== Volume-regulated anion channel subunit LRRC8C (Lrrc8c), Rattus norvegicus ==

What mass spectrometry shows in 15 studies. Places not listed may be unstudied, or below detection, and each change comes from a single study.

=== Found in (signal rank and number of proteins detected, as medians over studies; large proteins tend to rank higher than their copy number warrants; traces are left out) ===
  lateral septum; rank 1800 of 3800 (1 study)
  atrial cardiomyocytes; rank 2200 of 4400 (1 study)
  thymus; rank 2400 of 3800 (1 study)
  heart; rank 3400 of 6700 (1 study)
  glomerulus; rank 3400 of 6200 (1 study)
  spinal cord; rank 3600 of 6000 (2 studies, 2700 to 4500)
  hippocampus; rank 4200 of 8000 (3 studies, 3700 to 5000)
  frontal cortex; rank 4100 of 6700 (1 study)
  cultured neuronal cells; rank 3900 of 6300 (1 study)
  neurointermediate lobe of pituitary; rank 4500 of 7800 (1 study)
  kidney tubules; rank 4100 of 5900 (1 study)
  INS-1E cells; rank 6300 of 10000 (1 study)

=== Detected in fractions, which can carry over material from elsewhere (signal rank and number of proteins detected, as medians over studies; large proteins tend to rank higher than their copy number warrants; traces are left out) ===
  L6 myoblasts, membranes; rank 1300 of 6200 (1 study)

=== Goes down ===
  1 day of differentiation vs undifferentiated myoblasts [membrane-enriched fraction of rat L6 myoblast cell line differentiated into myotubes]: 1.4× (n=3)
  3 days of differentiation vs undifferentiated myoblasts [membrane-enriched fraction of rat L6 myoblast cell line differentiated into myotubes]: 2.3× (n=3)
  7-day myotubes vs undifferentiated myoblasts [membrane-enriched fraction of rat L6 myoblast cell line differentiated into myotubes]: 3.4× (n=3)

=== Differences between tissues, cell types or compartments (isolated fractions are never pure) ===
  membrane fraction vs total lysate [Rattus norvegicus INS-1E cells]: 1.6× higher (n=3)